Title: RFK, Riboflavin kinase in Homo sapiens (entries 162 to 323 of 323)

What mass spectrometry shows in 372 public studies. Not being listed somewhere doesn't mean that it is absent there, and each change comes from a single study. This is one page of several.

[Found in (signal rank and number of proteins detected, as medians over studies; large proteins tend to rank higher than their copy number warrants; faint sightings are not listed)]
- MV4-11 cells	#4100 of 7400 (3 studies, 2600 to 5900)
- Huh7 cells	#4100 of 7500 (8 studies, middle half 3600 to 4400)
- SaOS-2 cells	#3500 of 5400 (2 studies, 2400 to 4600)
- prostate cancer cells	#4700 of 9600 (1 study)
- PL-21 cells	#3600 of 5700 (1 study)
- A549 cells (Homo sapiens with Influenza A virus)	#4000 of 7100 (4 studies, 2700 to 5500)
- iPSC-derived retinal pigment epithelium	#4200 of 7600 (1 study)
- gastric cancer cell lines	#4100 of 7500 (1 study)
- THP-1 cells	#3900 of 6600 (2 studies, 3800 to 4000)
- left atrium	#3500 of 5300 (1 study)
- SCaBER cells	#3500 of 5400 (1 study)
- MM.1S cells	#4000 of 7000 (3 studies, 3600 to 4500)
- A431 cells	#4300 of 7900 (3 studies, 3000 to 5500)
- OECM-1 cells	#4000 of 6700 (1 study)
- cholangiocytes	#4200 of 7500 (1 study)
- KM12C cells	#4000 of 6800 (1 study)
- patient-derived tumoroids	#4000 of 6600 (1 study)
- CD4+CCR6- T cells	#3500 of 5000 (1 study)
- A549 cells (Homo sapiens with Simian adenovirus Y25 with Severe acute respiratory syndrome coronavirus 2)	#3900 of 6400 (1 study)
- cardiac organoids	#4000 of 6600 (1 study)
- iPSC-derived neuronal cells	#4300 of 7600 (1 study)
- ovarian clear cell carcinoma cells	#3900 of 6100 (1 study)
- OVCAR-3 cells	#4600 of 8700 (2 studies, 3800 to 5400)
- PC-3 cells	#4700 of 9000 (1 study)
- jejunal enteroids	#4100 of 6700 (1 study)
- colon organoids	#4100 of 6800 (1 study)
- SW480 cells	#4500 of 8200 (4 studies, 3100 to 5700)
- GSC456 glioblastoma stem cells	#4200 of 7000 (1 study)
- testis	#3800 of 5700 (1 study)
- KG-1 cells	#3900 of 6000 (1 study)
- AGS cells	#4100 of 6500 (2 studies, 3600 to 4500)
- NCI-H1568 cells	#4300 of 7200 (1 study)
- induced neurons	#4700 of 8700 (2 studies, 4400 to 5000)
- DU145 cells	#3900 of 6000 (1 study)
- Huh7 cells (Homo sapiens with MERS coronavirus)	#4200 of 6900 (1 study)
- low-grade serous ovarian carcinoma cell lines	#3800 of 5500 (1 study)
- TEX cells	#4200 of 6800 (1 study)
- esophagus	#4000 of 6000 (1 study)
- LS180 cells	#5400 of 11000 (1 study)
- WM239A cells	#4400 of 7200 (1 study)
- MIA PaCa-2 cells	#4300 of 6900 (4 studies, 4000 to 5000)
- lymphoma cell lines	#5000 of 9100 (1 study)
- SET-2 cells	#4000 of 5900 (1 study)
- JJN-3 cells	#4800 of 8400 (1 study)
- liver sinusoidal endothelial cells	#4400 of 6800 (1 study)
- SH-SY5Y cells	#5100 of 9000 (2 studies, 3800 to 6400)
- KG-1a cells	#4100 of 6000 (1 study)
- PEO1 cells	#4200 of 6300 (1 study)
- OCI-AML2 cells	#4200 of 6100 (1 study)
- prefrontal cortex	#5000 of 8500 (1 study)
- leukemic stem/progenitor cells	#4800 of 7800 (1 study)
- PSN1 cells	#5100 of 8900 (1 study)
- HT-29 cells	#5200 of 9100 (3 studies, 840 to 5400)
- renal proximal tubular epithelial cells (Homo sapiens with BK polyomavirus)	#4700 of 7500 (1 study)
- THP-1 macrophages	#4600 of 7100 (1 study)
- T24 cells	#4800 of 7700 (2 studies, 3600 to 6000)
- adrenal gland	#4300 of 6300 (1 study)
- Calu-3 cells (Homo sapiens with Severe acute respiratory syndrome coronavirus 2)	#4800 of 7500 (2 studies, 4200 to 5300)
- kidney tubulointerstitium	#4600 of 6800 (1 study)
- ovarian tumor	#5200 of 8900 (1 study)
- skin organoid epidermis	#4700 of 7100 (1 study)
- renal proximal tubular epithelial cells	#4900 of 7500 (1 study)
- A549-hACE2 cells	#4600 of 6700 (1 study)
- giant cell tumor of bone cells	#4700 of 7000 (1 study)
- THP-1 macrophages (Homo sapiens with Vaccinia virus)	#4800 of 7200 (1 study)
- A549-hACE2 cells (Homo sapiens with Severe acute respiratory syndrome coronavirus 2)	#4700 of 6700 (1 study)
- bone marrow mesenchymal stem cells	#4800 of 7100 (1 study)
- A-498 cells	#5000 of 7400 (1 study)
- SW1463 cells	#5400 of 8600 (1 study)
- T-REx-293 cells	#5600 of 8900 (1 study)
- iPSC-derived dopaminergic neurons	#5500 of 8800 (1 study)
- neural stem cells	#5400 of 8400 (2 studies, 4100 to 6800)
- cultured cancer cells	#5500 of 8300 (1 study)
- MCF10A cells	#5500 of 8400 (2 studies, 5100 to 6000)
- SEM cells	#5500 of 8100 (1 study)
- lentoid bodies	#5700 of 8700 (1 study)
- HMC3 cells	#5600 of 8200 (1 study)
- Merkel cell carcinoma xenograft tumor (Homo sapiens with Mus musculus)	#6400 of 11000 (1 study)
- embryoid bodies	#6000 of 8900 (1 study)
- kidney tubular epithelial cells	#6100 of 9200 (1 study)
- foreskin fibroblasts	#6100 of 8800 (1 study)
- D283 Med cells	#6500 of 9600 (1 study)

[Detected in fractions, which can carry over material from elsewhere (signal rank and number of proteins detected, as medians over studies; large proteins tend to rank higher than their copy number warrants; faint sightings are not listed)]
- angular gyrus, sarkosyl-insoluble fraction	#2000 of 7500 (1 study)

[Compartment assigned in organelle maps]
- cytosol	NCI-H1975 cells, U2OS cells, HEK293 cells, SGBS adipocytes, SGBS preadipocytes, iNeurons

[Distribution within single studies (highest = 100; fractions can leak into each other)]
- SUM149PT cells 100, CAL-51 cells 93, HCC1419 cells 53, HCC38 cells 51, down to MDA-MB-157 cells 27
- RKO cells 100, HT-29 cells 41, induced pluripotent stem cells 19
- U-937 cells 100, UT-7 cells 76, Mono-Mac-6 cells 35, HEL92.1.7 cells 33, down to EOL-1 cells 8
- NALM-6 cells 100, HPB-ALL cells 87, Jurkat cells 76, KARPAS-45 cells 72, down to COG-LL-356h cells 23
- HEK293T cells 100, Jurkat cells 72, CAL-33 cells 36, SK-N-AS cells 35
- PLC/PRF/5 cells 100, HuH-6 cells 96, SNU-182 cells 71, HuH-1 cells 56, down to Hep3B cells 28
- Jurkat cells 100, SK-MEL-147 cells 69, SK-MEL-2 cells 62, NCI-H1975 cells 61, down to MCF7 cells 26
- PLC/PRF/5 cells 100, Huh-6 cells 96, SNU-182 cells 71, HuH-1 cells 56, down to PH5CH-LTm cells 6
- JHOC-5 cells 100, SK-OV-3 cells 46, IGROV1 cells 28, NIH:OVCAR-3 cells 22
- MOLM-16 cells 100, K562 cells 34, NOMO-1 cells 31

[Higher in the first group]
- human A549 cells; NS1 G184R vs NS1 G184 virus (F103/M106 background): 1.7x (n=6)
- human A549 cells; NS1 G184R vs NS1 G184 virus (dsRNA-binding mutant, F103/M106 background): 2.3x (n=6)
- primary B cells isolated from human peripheral blood and cultured; EBV infection (2 days) vs uninfected: 1.8x (n=3)
- human cerebral organoids derived from stem cells; day 25 vs day 0 of differentiation: 1.4x (n=4)
- human cerebral organoids derived from stem cells; day 43 vs day 0 of differentiation: 1.7x (n=4)
- human cerebral organoids derived from stem cells; day 70 vs day 0 of differentiation: 2.3x (n=4)
- human cerebral organoids derived from stem cells; day 120 vs day 0 of differentiation: 2.6x (n=4)
- 10-week cortical organoids differentiated from human induced pluripotent stem cells vs human induced pluripotent stem cells (UCLiOO017-A-1 line); cortical organoids (IDMA medium) vs undifferentiated iPSCs: 3x (n=3)
- 10-week cortical organoids differentiated from human induced pluripotent stem cells vs human induced pluripotent stem cells (UCLiOO017-A-1 line); cortical organoids (BrainPhys medium) vs undifferentiated iPSCs: 1.8x (n=3)
- embryoid bodies differentiated from human hi12 iPSCs vs human hi12 induced pluripotent stem cells; embryoid bodies vs iPSCs: 2.1x (n=3)
- patient-derived GNS166 glioma stem cells cultured as adherent neural stem cell cultures; 5 µM FRB44 vs untreated: 1.7x (n=4)
- patient-derived GNS166 glioma stem cells cultured as adherent neural stem cell cultures; 5 µM FRB56 vs untreated: 1.8x (n=4)
- human HCT116 colorectal cancer cells; BRG1 knockout after 8 months vs early time point: 1.4x (n=2)
- proliferative early-passage human IMR90 lung fibroblasts; Inflachromene (5 days) vs untreated: 1.7x (n=3)
- proliferative early-passage human IMR90 lung fibroblasts; DMAG-17 (3 days) vs untreated: 1.6x (n=3)
- H9 human embryonic stem cells differentiating into induced neurons by NGN2 induction; day 1 vs day 0 of neuronal differentiation: 3.2x (n=2)
- H9 human embryonic stem cells differentiating into induced neurons by NGN2 induction; day 2 vs day 0 of neuronal differentiation: 2.6x (n=2)
- H9 human embryonic stem cells differentiating into induced neurons by NGN2 induction; day 4 vs day 0 of neuronal differentiation: 2.6x (n=2)
- H9 human embryonic stem cells differentiating into induced neurons by NGN2 induction; day 6 vs day 0 of neuronal differentiation: 2.4x (n=2)
- H9 human embryonic stem cells differentiating into induced neurons by NGN2 induction; day 12 vs day 0 of neuronal differentiation: 2.5x (n=2)
- human induced pluripotent stem cells differentiated into keratinocytes in culture; day 17 of differentiation vs day 0: 1.9x (n=5)
- human KOLF2.1J iPSCs differentiated into neurons in culture; day 14 of neuronal differentiation vs undifferentiated iPSCs: 3.4x (n=5)
- human KOLF2.1J iPSCs differentiated into neurons in culture; day 21 of neuronal differentiation vs undifferentiated iPSCs: 5.5x (n=5)
- human KOLF2.1J iPSCs differentiated into neurons in culture; day 28 of neuronal differentiation vs undifferentiated iPSCs: 7.7x (n=5)
- human K562 cells with SNORD98 gene inactivated; PMA vs untreated, in SNORD98-inactivated cells: 2.1x (n=4)
- human K562 cells stably transduced with a lentiviral vector; LIN28A overexpression vs empty vector: 1.4x (n=3)
- human LNCaP prostate cancer cells vs human RWPE-1 benign prostate epithelial cells; LNCaP prostate cancer cells vs benign RWPE-1 cells, both in MEM: 1.6x (n=3)
- IL-2 expanded human MAIT cells isolated from blood and cultured; stimulation (anti-CD3/CD28, IL-12, IL-18, 18 h) vs IL-2 only: 2x (n=4)
- human ReNcell neural stem cells differentiated into neurons; day 18 vs day 0 of neuronal induction, 3D culture: 1.5x (n=2)
- human SK-N-BE2 neuroblastoma cells; VZV infection (22 h) vs uninfected: 1.6x (n=4)
- human UM-Chor1 chordoma cells expressing Cas9; TBXT-inhibiting DARPin D4 vs control DARPin E3_5, both with non-targeting sgRNA: 1.7x (n=3)

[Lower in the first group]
- human A431 epidermoid carcinoma cells; gefitinib (48 h) vs untreated, both with control siRNA: 1.4x (n=3)
- primary B cells isolated from human peripheral blood and cultured; EBV infection (28 days) vs uninfected: 1.9x (n=3)
- cultured human cells; FBL knockdown vs scrambled control, 96 h: 1.3x (n=3)
- frontal cortex tissue homogenates from human donors; Alzheimer's disease (Braak 4-6) vs non-demented controls (Braak 0-3): 1.5x (n=30)
- frontal cortex tissue homogenates from human donors; cerebral amyloid angiopathy vs non-demented controls (Braak 0-3): 2.2x (n=5)
- human GSC456 glioblastoma stem cells; YRDC knockdown vs control knockdown, both in high threonine medium: 1.4x (n=4)
- human HEK cells with inducible His-tagged SPG7; doxycycline-induced SPG7 E409Q vs uninduced (DMSO): 1.5x (n=5)
- hepatic progenitor cells (day 9 of differentiation) derived from human embryonic stem cells; HNF4A DNA-binding domain deletion vs wild type, at day 9: 2.2x (n=4)
- human HT-1080 cells; PSTK knockout vs wild type: 1.7x (n=5)
- human induced pluripotent stem cells differentiated into keratinocytes in culture; passage 0 vs day 17 of differentiation: 1.8x (n=5)
- human Ff-I01 iPSCs differentiated into hepatocyte-like cells in 2D culture; day 9 of differentiation vs day 0 iPSCs: 1.6x (n=3)
- human Ff-I01 iPSCs differentiated into hepatocyte-like cells in 2D culture; day 11 of differentiation vs day 0 iPSCs: 1.8x (n=3)
- immortalized human KM155C25 skeletal muscle satellite cells; differentiation day 3 (72 h) vs proliferating myoblasts (day -1): 1.3x (n=3)
- human MCF-7 breast cancer cells FACS-sorted from 3D spheroids; co-culture with neural progenitor cells vs spheroids alone: 1.4x (n=4)
- human MCF7 breast cancer cells; long-term estrogen-deprived (LTED) vs parental, both serum-starved and unstimulated: 1.6x (n=3)
- human MCF7 breast cancer cells; long-term estrogen-deprived (LTED) cells in their own estrogen-free medium vs parental cells in normal medium: 1.6x (n=3)
- human MDA-MB-231 breast cancer cells; palbociclib (7 days) vs DMSO, in serum-containing medium: 1.7x (n=2)
- human MDA-MB-231 breast cancer cells; palbociclib (7 days) vs DMSO, serum-free medium for the last 24 h: 1.4x (n=3)
- human MDA-MB-231 triple-negative breast cancer cells; radioresistant vs parental (radiosensitive): 2.5x (n=3)
- primary human myotubes differentiated in culture from skeletal muscle myoblasts in serum-free medium; day 10 vs day 1 of differentiation, without IGF1: 4.1x (n=4)
- human PC3 prostate cancer cells vs human RWPE-1 benign prostate epithelial cells; PC3 prostate cancer cells vs benign RWPE-1 cells, both in MEM: 1.8x (n=3)
- human RC-K8 lymphoma cell clones; ZNF217 knockout vs wild type: 1.5x (n=4)
- right ventricular myocardium of human hearts; HFrEF with right ventricular dysfunction vs non-failing donor hearts: 3x (n=10)
- culture supernatant of human THP-1 cells; TNF plus cycloheximide (24 h) vs before treatment: 2.5x (n=4)
- human naive pluripotent stem cells differentiated in 2D culture toward trophectoderm; 2% DMSO vs N2B27 medium without DMSO: 1.7x
- human U-2 OS osteosarcoma cells; CPSF6 knockdown vs non-silencing control, both at 37 °C: 1.7x (n=4)
- human U-2 OS osteosarcoma cells; CPSF6 knockdown vs non-silencing control, both at 39 °C: 2.1x (n=4)
- human umbilical vein endothelial cells (HUVEC) cultured under flow or static conditions; oscillatory shear stress vs static: 1.6x (n=4)

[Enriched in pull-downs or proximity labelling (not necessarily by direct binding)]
- APEX2 proximity-labelling streptavidin pull-downs from human HEK293 Flp-In T-REx cells; APEX2-ULK1 vs APEX2 alone, both with FIP200 siRNA: 2.5x (n=3)

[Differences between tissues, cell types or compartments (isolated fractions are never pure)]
- Homo sapiens CD4+ T cells; nucleus vs cytosol, resting cells: 3.8x lower (n=3)
- Homo sapiens CD4+ T cells; membrane/organelle fraction vs cytosol, resting cells: 1.7x lower (n=3)
- Homo sapiens HEK293F cells; nuclear fraction vs cytoplasmic fraction: quantified only in cytoplasm input (n=4)
- Homo sapiens; hiPS cells vs HEK293 cells, both carrying inducible KRAB-dCas9: 3.6x lower (n=3)
- Homo sapiens; hSYN1::dTomato+ neurons vs SOX2::EGFP+ progenitors at day 40: 1.6x higher (n=3)
- Homo sapiens; hSYN1::dTomato+ neurons vs SOX2::EGFP+ progenitors at day 60: 1.4x higher (n=3)
- Homo sapiens; RKO cells vs iPSCs: 5.2x higher (n=3)

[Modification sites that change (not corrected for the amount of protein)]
- K137 acetylation (Q969G6): human HAP1 cells; HDAC3 knockout with catalytically inactive HDAC3 vs wild type: 1.7x lower (n=3)